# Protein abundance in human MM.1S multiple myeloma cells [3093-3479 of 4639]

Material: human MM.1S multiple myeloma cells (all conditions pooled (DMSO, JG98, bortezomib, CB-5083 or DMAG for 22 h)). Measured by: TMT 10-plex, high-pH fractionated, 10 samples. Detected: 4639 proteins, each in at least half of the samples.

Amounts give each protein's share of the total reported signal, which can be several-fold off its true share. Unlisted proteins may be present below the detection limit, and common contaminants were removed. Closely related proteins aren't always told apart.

symbol,description,abundance (ppm)
AASDHPPT,L-aminoadipate-semialdehyde dehydrogenase-phosphopantetheinyl transferase,38
LDLRAP1,Low density lipoprotein receptor adapter protein 1,38
EMC8,ER membrane protein complex subunit 8,38
ECE2,Endothelin-converting enzyme 2,38
DAP,Death-associated protein 1,38
ENOPH1,Enolase-phosphatase E1,38
WRN,Bifunctional 3'-5' exonuclease/ATP-dependent helicase WRN,38
EXOSC3,Exosome complex component RRP40,38
GAB1,GRB2-associated-binding protein 1,38
DHRS1,Dehydrogenase/reductase SDR family member 1,38
DOK2,Docking protein 2,38
FAM111B,Serine protease FAM111B,38
CADPS2,Calcium-dependent secretion activator 2,38
ADPGK,ADP-dependent glucokinase,38
CTSS,Cathepsin S,38
VPS26B,Vacuolar protein sorting-associated protein 26B,38
WDR76,WD repeat-containing protein 76,38
RAB3IP,Rab-3A-interacting protein,38
AGAP2,"Arf-GAP with GTPase, ANK repeat and PH domain-containing protein 2",38
CNOT2,CCR4-NOT transcription complex subunit 2,38
CAPN7,Calpain-7,38
CHMP1B,Charged multivesicular body protein 1b,38
XRCC4,DNA repair protein XRCC4,38
CAV1,Caveolin-1,38
NDUFA11,NADH dehydrogenase [ubiquinone] 1 alpha subcomplex subunit 11,38
SEC11C,Signal peptidase complex catalytic subunit SEC11C,38
SLC25A25,Mitochondrial adenyl nucleotide antiporter SLC25A25,38
DERA,Deoxyribose-phosphate aldolase,38
PWP1,Periodic tryptophan protein 1 homolog,38
LGALSL,Galectin-related protein,38
ATP2C1,Calcium-transporting ATPase type 2C member 1,38
SULF2,Extracellular sulfatase Sulf-2,37
DUSP12,Dual specificity protein phosphatase 12,37
HSD17B7,3-keto-steroid reductase/17-beta-hydroxysteroid dehydrogenase 7,37
NDUFB11,"NADH dehydrogenase [ubiquinone] 1 beta subcomplex subunit 11, mitochondrial",37
MUL1,Mitochondrial ubiquitin ligase activator of NFKB 1,37
SLC2A1,"Solute carrier family 2, facilitated glucose transporter member 1",37
THOC6,THO complex subunit 6,37
MSH3,DNA mismatch repair protein Msh3,37
UBE2S,Ubiquitin-conjugating enzyme E2 S,37
GATAD2A,Transcriptional repressor p66-alpha,37
STAG1,Cohesin subunit SA-1,37
HAUS1,HAUS augmin-like complex subunit 1,37
FASTKD5,"FAST kinase domain-containing protein 5, mitochondrial",37
CYB5B,Cytochrome b5 type B,37
APOO,MICOS complex subunit MIC26,37
COG7,Conserved oligomeric Golgi complex subunit 7,37
GID8,Glucose-induced degradation protein 8 homolog,37
PITHD1,PITH domain-containing protein 1,37
NDUFA13,NADH dehydrogenase [ubiquinone] 1 alpha subcomplex subunit 13,37
FGD4,"FYVE, RhoGEF and PH domain-containing protein 4",37
LMO7,LIM domain only protein 7,37
PDCD6,Programmed cell death protein 6,37
BRD2,Bromodomain-containing protein 2,37
DBR1,Lariat debranching enzyme,37
YTHDF3,YTH domain-containing family protein 3,37
POLR3C,DNA-directed RNA polymerase III subunit RPC3,37
IKBKG,NF-kappa-B essential modulator,37
NT5DC1,5'-nucleotidase domain-containing protein 1,37
TRIM26,Tripartite motif-containing protein 26,37
SFXN4,Sideroflexin-4,37
TMEM223,Transmembrane protein 223,37
GGACT,Gamma-glutamylaminecyclotransferase,37
LYRM4,LYR motif-containing protein 4,37
PEG10,Retrotransposon-derived protein PEG10,37
NCOR1,Nuclear receptor corepressor 1,37
CCDC88A,Girdin,36
XPNPEP3,Xaa-Pro aminopeptidase 3,36
RABGGTB,Geranylgeranyl transferase type-2 subunit beta,36
PPP1R18,Phostensin,36
POMP,Proteasome maturation protein,36
MAZ,Myc-associated zinc finger protein,36
ACTN1,Alpha-actinin-1,36
HIRIP3,HIRA-interacting protein 3,36
MAD2L1,Mitotic spindle assembly checkpoint protein MAD2A,36
PHC3,Polyhomeotic-like protein 3,36
INTS5,Integrator complex subunit 5,36
SRGN,Serglycin,36
TAF10,Transcription initiation factor TFIID subunit 10,36
HECTD3,E3 ubiquitin-protein ligase HECTD3,36
BSDC1,BSD domain-containing protein 1,36
CD70,CD70 antigen,36
PHC2,Polyhomeotic-like protein 2,36
PLCG2,"1-phosphatidylinositol 4,5-bisphosphate phosphodiesterase gamma-2",36
TIMMDC1,"Complex I assembly factor TIMMDC1, mitochondrial",36
POLR3F,DNA-directed RNA polymerase III subunit RPC6,36
TELO2,Telomere length regulation protein TEL2 homolog,36
AFF1,AF4/FMR2 family member 1,36
ANAPC7,Anaphase-promoting complex subunit 7,36
LRRC57,Leucine-rich repeat-containing protein 57,36
DNAJB12,DnaJ homolog subfamily B member 12,36
INTS10,Integrator complex subunit 10,36
HMG20A,High mobility group protein 20A,36
BBC3,"Bcl-2-binding component 3, isoforms 1/2",36
SLC27A4,Long-chain fatty acid transport protein 4,36
MAN2C1,Alpha-mannosidase 2C1,36
RAB43,Ras-related protein Rab-43,36
RB1,Retinoblastoma-associated protein,36
LNPEP,Leucyl-cystinyl aminopeptidase,36
PLEKHA2,Pleckstrin homology domain-containing family A member 2,35
ACTR8,Actin-related protein 8,35
AFG2B,ATPase family gene 2 protein homolog B,35
NT5C2,Cytosolic purine 5'-nucleotidase,35
MRPS14,Small ribosomal subunit protein uS14m,35
GBA1,Lysosomal acid glucosylceramidase,35
ROCK1,Rho-associated protein kinase 1,35
SLC25A42,Mitochondrial coenzyme A transporter SLC25A42,35
TBCD,Tubulin-specific chaperone D,35
PIAS1,E3 SUMO-protein ligase PIAS1,35
LSM2,U6 snRNA-associated Sm-like protein LSm2,35
ARHGAP21,Rho GTPase-activating protein 21,35
PELO,Protein pelota homolog,35
MCC,Colorectal mutant cancer protein,35
PSMB8,Proteasome subunit beta type-8,35
MCM3AP,Germinal-center associated nuclear protein,35
ACYP1,Acylphosphatase-1,35
MIPEP,Mitochondrial intermediate peptidase,35
RCC1L,RCC1-like G exchanging factor-like protein,35
ZFP36L2,mRNA decay activator protein ZFP36L2,35
NCAPD3,Condensin-2 complex subunit D3,35
MRPL35,Large ribosomal subunit protein bL35m,35
PTP4A2,Protein tyrosine phosphatase type IVA 2,35
EIF4E2,Eukaryotic translation initiation factor 4E type 2,35
ZCCHC17,Zinc finger CCHC domain-containing protein 17,35
COPS8,COP9 signalosome complex subunit 8,35
RALB,Ras-related protein Ral-B,35
KCTD5,BTB/POZ domain-containing protein KCTD5,35
SRGAP2/SRGAP2B/SRGAP2C,SLIT-ROBO Rho GTPase-activating protein 2,35
PDPR,"Pyruvate dehydrogenase phosphatase regulatory subunit, mitochondrial",35
SF3B5,Splicing factor 3B subunit 5,35
AK6,Adenylate kinase isoenzyme 6,35
STX4,Syntaxin-4,35
MRPL42,Large ribosomal subunit protein mL42,34
ATP5MJ,"ATP synthase F(0) complex subunit j, mitochondrial",34
GATC,"Glutamyl-tRNA(Gln) amidotransferase subunit C, mitochondrial",34
ARHGAP10,Rho GTPase-activating protein 10,34
NABP2,SOSS complex subunit B1,34
PUS3,tRNA pseudouridine(38/39) synthase,34
TNK2,Activated CDC42 kinase 1,34
SAMD1,Sterile alpha motif domain-containing protein 1,34
PHKG2,"Phosphorylase b kinase gamma catalytic chain, liver/testis isoform",34
STX12,Syntaxin-12,34
SLC25A19,Mitochondrial thiamine pyrophosphate carrier,34
C2orf49,Ashwin,34
AKAP13,A-kinase anchor protein 13,34
TRNT1,"CCA tRNA nucleotidyltransferase 1, mitochondrial",34
RETSAT,"All-trans-retinol 13,14-reductase",34
ING5,Inhibitor of growth protein 5,34
OXA1L,Mitochondrial inner membrane protein OXA1L,34
EIPR1,EARP and GARP complex-interacting protein 1,34
NAV1,Neuron navigator 1,34
GCSH,"Glycine cleavage system H protein, mitochondrial",34
GMPPA,Mannose-1-phosphate guanylyltransferase regulatory subunit alpha,34
HLTF,Helicase-like transcription factor,34
ARMC1,Armadillo repeat-containing protein 1,34
ARHGAP6,Rho GTPase-activating protein 6,34
BIRC6,Dual E2 ubiquitin-conjugating enzyme/E3 ubiquitin-protein ligase BIRC6,34
DNAAF5,Dynein axonemal assembly factor 5,34
UBE2E2,Ubiquitin-conjugating enzyme E2 E2,34
TP53RK,EKC/KEOPS complex subunit TP53RK,34
MED8,Mediator of RNA polymerase II transcription subunit 8,34
SYF2,Pre-mRNA-splicing factor SYF2,34
COMMD3,COMM domain-containing protein 3,34
NUDT8,Mitochondrial coenzyme A diphosphatase NUDT8,34
COG4,Conserved oligomeric Golgi complex subunit 4,34
RAB24,Ras-related protein Rab-24,33
RLIG1,RNA ligase 1,33
RPL36AL,Ribosomal protein eL42-like,33
ATXN2,Ataxin-2,33
UBLCP1,Ubiquitin-like domain-containing CTD phosphatase 1,33
RNASEL,2-5A-dependent ribonuclease,33
GATB,"Glutamyl-tRNA(Gln) amidotransferase subunit B, mitochondrial",33
ZNF687,Zinc finger protein 687,33
ZMYM2,Zinc finger MYM-type protein 2,33
MRPS10,Small ribosomal subunit protein uS10m,33
DUSP22,Dual specificity protein phosphatase 22,33
CASP4,Caspase-4,33
NUP160,Nuclear pore complex protein Nup160,33
RBM19,Probable RNA-binding protein 19,33
HABP2,Factor VII-activating protease,33
MORC2,ATPase MORC2,33
CWC15,Spliceosome-associated protein CWC15 homolog,33
RPS6KB1,Ribosomal protein S6 kinase beta-1,33
SLC12A6,Solute carrier family 12 member 6,33
USF1,Upstream stimulatory factor 1,33
IMP3,U3 small nucleolar ribonucleoprotein protein IMP3,33
TAX1BP1,Tax1-binding protein 1,33
MMTAG2,Multiple myeloma tumor-associated protein 2,33
ESAM,Endothelial cell-selective adhesion molecule,33
FDFT1,Squalene synthase,33
ZBTB21,Zinc finger and BTB domain-containing protein 21,33
HACD2,Very-long-chain (3R)-3-hydroxyacyl-CoA dehydratase 2,33
NDUFS6,"NADH dehydrogenase [ubiquinone] iron-sulfur protein 6, mitochondrial",33
KAT8,Histone acetyltransferase KAT8,33
ARL6IP1,ADP-ribosylation factor-like protein 6-interacting protein 1,33
LSM14B,Protein LSM14 homolog B,33
SAP30,Histone deacetylase complex subunit SAP30,33
KDM4B,Lysine-specific demethylase 4B,33
LAMTOR1,Ragulator complex protein LAMTOR1,33
FADD,FAS-associated death domain protein,33
PMF1,Polyamine-modulated factor 1,32
SMYD5,Protein-lysine N-trimethyltransferase SMYD5,32
ATL2,Atlastin-2,32
MRPL18,Large ribosomal subunit protein uL18m,32
TRAPPC8,Trafficking protein particle complex subunit 8,32
NFXL1,NF-X1-type zinc finger protein NFXL1,32
AAMDC,Mth938 domain-containing protein,32
CD151,CD151 antigen,32
EI24,Etoposide-induced protein 2.4 homolog,32
TRMT11,tRNA (guanine(10)-N(2))-methyltransferase TRMT11,32
PSMB2,Proteasome subunit beta type-2,32
DDX28,Probable ATP-dependent RNA helicase DDX28,32
PPP6R2,Serine/threonine-protein phosphatase 6 regulatory subunit 2,32
MTMR6,"Phosphatidylinositol-3,5-bisphosphate 3-phosphatase MTMR6",32
MIEF1,Mitochondrial dynamics protein MIEF1,32
NRBF2,Nuclear receptor-binding factor 2,32
GPATCH11,G patch domain-containing protein 11,32
CARM1,Histone-arginine methyltransferase CARM1,32
GLTP,Glycolipid transfer protein,32
TTI2,TELO2-interacting protein 2,32
PAK1,Serine/threonine-protein kinase PAK 1,32
VPS72,Vacuolar protein sorting-associated protein 72 homolog,32
MPG,DNA-3-methyladenine glycosylase,32
APOBEC3B,DNA dC->dU-editing enzyme APOBEC-3B,32
USP10,Ubiquitin carboxyl-terminal hydrolase 10,32
MAGEA1,Melanoma-associated antigen 1,32
TBC1D4,TBC1 domain family member 4,32
DYNLRB1/DYNLRB2,Dynein light chain roadblock-type 1,32
REPS1,RalBP1-associated Eps domain-containing protein 1,32
CROCC,Rootletin,32
AKT1S1,Proline-rich AKT1 substrate 1,32
EIF2B1,Translation initiation factor eIF2B subunit alpha,32
GABPB1,GA-binding protein subunit beta-1,32
MRPL20,Large ribosomal subunit protein bL20m,32
EFR3A,Protein EFR3 homolog A,32
BTAF1,TATA-binding protein-associated factor 172,32
CYP51A1,Lanosterol 14-alpha demethylase,32
UBXN6,UBX domain-containing protein 6,31
GEMIN8,Gem-associated protein 8,31
DHRS7B,Dehydrogenase/reductase SDR family member 7B,31
CMBL,Carboxymethylenebutenolidase homolog,31
CBX8,Chromobox protein homolog 8,31
AUP1,Lipid droplet-regulating VLDL assembly factor AUP1,31
MAFG,Transcription factor MafG,31
NBN,Nibrin,31
MTR,Methionine synthase,31
MSRA,Mitochondrial peptide methionine sulfoxide reductase,31
CCDC117,Coiled-coil domain-containing protein 117,31
GTF3C5,General transcription factor 3C polypeptide 5,31
ARL6IP4,ADP-ribosylation factor-like protein 6-interacting protein 4,31
CERS2,Ceramide synthase 2,31
CLN6,Ceroid-lipofuscinosis neuronal protein 6,31
TRIM56,E3 ubiquitin-protein ligase TRIM56,31
GTSE1,G2 and S phase-expressed protein 1,31
ERICH1,Glutamate-rich protein 1,31
PIP4K2B,Phosphatidylinositol 5-phosphate 4-kinase type-2 beta,31
POGLUT1,Protein O-glucosyltransferase 1,31
MGAT2,"Alpha-1,6-mannosyl-glycoprotein 2-beta-N-acetylglucosaminyltransferase",31
SMG7,Nonsense-mediated mRNA decay factor SMG7,31
CYBC1,Cytochrome b-245 chaperone 1,31
PECR,Peroxisomal trans-2-enoyl-CoA reductase,31
LXN,Latexin,31
DDX12P/DDX11,Putative ATP-dependent DNA helicase DDX12,31
VPS33B,Vacuolar protein sorting-associated protein 33B,31
LYPLAL1,Lysophospholipase-like protein 1,31
WEE1,Wee1-like protein kinase,31
ZKSCAN1,Zinc finger protein with KRAB and SCAN domains 1,31
TNRC6B,Trinucleotide repeat-containing gene 6B protein,31
NLE1,Notchless protein homolog 1,31
MPRIP,Myosin phosphatase Rho-interacting protein,31
MED23,Mediator of RNA polymerase II transcription subunit 23,31
FNDC3A,Fibronectin type-III domain-containing protein 3A,31
LTN1,E3 ubiquitin-protein ligase listerin,31
TIGAR,"Fructose-2,6-bisphosphatase TIGAR",31
NUDT19,Acyl-coenzyme A diphosphatase NUDT19,31
ZNF888/ZNF468/ZNF765/…,Zinc finger protein 888,31
POLR2I,DNA-directed RNA polymerase II subunit RPB9,30
AMDHD2,N-acetylglucosamine-6-phosphate deacetylase,30
WDR75,WD repeat-containing protein 75,30
RNF214,RING finger protein 214,30
HEMGN,Hemogen,30
MRPS33,Small ribosomal subunit protein mS33,30
CDC34,Ubiquitin-conjugating enzyme E2 R1,30
GPN1,GPN-loop GTPase 1,30
SDSL,Serine dehydratase-like,30
CWC27,Spliceosome-associated protein CWC27 homolog,30
SMAP2,Stromal membrane-associated protein 2,30
STARD9,StAR-related lipid transfer protein 9,30
PANK4,4'-phosphopantetheine phosphatase,30
POLR3E,DNA-directed RNA polymerase III subunit RPC5,30
STS,Steryl-sulfatase,30
GALT,Galactose-1-phosphate uridylyltransferase,30
GAK,Cyclin-G-associated kinase,30
GNB2,Guanine nucleotide-binding protein G(I)/G(S)/G(T) subunit beta-2,30
TMCC3,Transmembrane and coiled-coil domain protein 3,30
MFF,Mitochondrial fission factor,30
KIN,DNA/RNA-binding protein KIN17,30
MAPK3,Mitogen-activated protein kinase 3,30
VPS36,Vacuolar protein-sorting-associated protein 36,30
CACTIN,Splicing factor Cactin,30
CHP1,Calcineurin B homologous protein 1,30
TMEM126A,Transmembrane protein 126A,30
GAS6,Growth arrest-specific protein 6,30
PEF1,Peflin,30
CDCA8,Borealin,30
ABHD10,"Palmitoyl-protein thioesterase ABHD10, mitochondrial",30
CRBN,Protein cereblon,30
CD28,T-cell-specific surface glycoprotein CD28,30
VPS25,Vacuolar protein-sorting-associated protein 25,30
CD46,Membrane cofactor protein,30
UTRN,Utrophin,30
R3HDM1,R3H domain-containing protein 1,30
SPAG5,Sperm-associated antigen 5,30
ZNRD2,Protein ZNRD2,30
ABR,Active breakpoint cluster region-related protein,29
CCDC167,Coiled-coil domain-containing protein 167,29
SUN1,SUN domain-containing protein 1,29
SLC39A7,Zinc transporter SLC39A7,29
MTHFS,5-formyltetrahydrofolate cyclo-ligase,29
CD55,Complement decay-accelerating factor,29
ZMYND11,Zinc finger MYND domain-containing protein 11,29
OPA3,Optic atrophy 3 protein,29
FLI1,Friend leukemia integration 1 transcription factor,29
ITSN2,Intersectin-2,29
PPP2CB,Serine/threonine-protein phosphatase 2A catalytic subunit beta isoform,29
PARG,Poly(ADP-ribose) glycohydrolase,29
PTEN,"Phosphatidylinositol 3,4,5-trisphosphate 3-phosphatase and dual-specificity protein phosphatase PTEN",29
RPS6KB2,Ribosomal protein S6 kinase beta-2,29
SYAP1,Synapse-associated protein 1,29
THAP11,THAP domain-containing protein 11,29
ABCB6,ATP-binding cassette sub-family B member 6,29
SLC20A1,Sodium-dependent phosphate transporter 1,29
TRIM24,Transcription intermediary factor 1-alpha,29
SLAIN1,SLAIN motif-containing protein 1,29
ERAP2,Endoplasmic reticulum aminopeptidase 2,29
PSMF1,Proteasome inhibitor PI31 subunit,29
DDX49,Probable ATP-dependent RNA helicase DDX49,29
CCDC90B,"Coiled-coil domain-containing protein 90B, mitochondrial",29
PTPMT1,Phosphatidylglycerophosphatase and protein-tyrosine phosphatase 1,29
UAP1L1,UDP-N-acetylhexosamine pyrophosphorylase-like protein 1,29
ENDOD1,Endonuclease domain-containing 1 protein,29
SOD2,"Superoxide dismutase [Mn], mitochondrial",29
RASSF5,Ras association domain-containing protein 5,29
GOLGA4,Golgin subfamily A member 4,28
CHPF2,Chondroitin sulfate glucuronyltransferase,28
LMF2,Lipase maturation factor 2,28
CEP41,Centrosomal protein of 41 kDa,28
IRF2BP1,Interferon regulatory factor 2-binding protein 1,28
TRIP11,Thyroid receptor-interacting protein 11,28
NBEAL2,Neurobeachin-like protein 2,28
PFDN6,Prefoldin subunit 6,28
CTU1,Cytoplasmic tRNA 2-thiolation protein 1,28
DCTN4,Dynactin subunit 4,28
ABCC4,ATP-binding cassette sub-family C member 4,28
CRTC2,CREB-regulated transcription coactivator 2,28
SLC39A14,Metal cation symporter ZIP14,28
AGO2,Protein argonaute-2,28
KPNA3,Importin subunit alpha-4,28
PDXP,Chronophin,28
RAB8B,Ras-related protein Rab-8B,28
POLR3D,DNA-directed RNA polymerase III subunit RPC4,28
TDP2,Tyrosyl-DNA phosphodiesterase 2,28
PPHLN1,Periphilin-1,28
TCHH,Trichohyalin,28
TMEM33,Transmembrane protein 33,28
PEX16,Peroxisomal membrane protein PEX16,28
ALAD,Delta-aminolevulinic acid dehydratase,28
RASA1,Ras GTPase-activating protein 1,28
TENT4B,Terminal nucleotidyltransferase 4B,28
ACYP2,Acylphosphatase-2,28
CDK5RAP2,CDK5 regulatory subunit-associated protein 2,28
SH3BGRL2,SH3 domain-binding glutamic acid-rich-like protein 2,28
CGAS,Cyclic GMP-AMP synthase,28
SLBP,Histone RNA hairpin-binding protein,28
CDC20,Cell division cycle protein 20 homolog,28
SMARCAD1,SWI/SNF-related matrix-associated actin-dependent regulator of chromatin subfamily A containing DEAD/H box 1,28
PHF10,PHD finger protein 10,28
LAMTOR4,Ragulator complex protein LAMTOR4,27
ASL,Argininosuccinate lyase,27
NDUFAF8,NADH dehydrogenase [ubiquinone] 1 alpha subcomplex assembly factor 8,27
PPP3CB,Serine/threonine-protein phosphatase 2B catalytic subunit beta isoform,27
BCL2,Apoptosis regulator Bcl-2,27
PSMG3,Proteasome assembly chaperone 3,27
UBAC1,Ubiquitin-associated domain-containing protein 1,27
TBCC,Tubulin-specific chaperone C,27
RPE/RPEL1,Ribulose-phosphate 3-epimerase,27
NUDT16,U8 snoRNA-decapping enzyme,27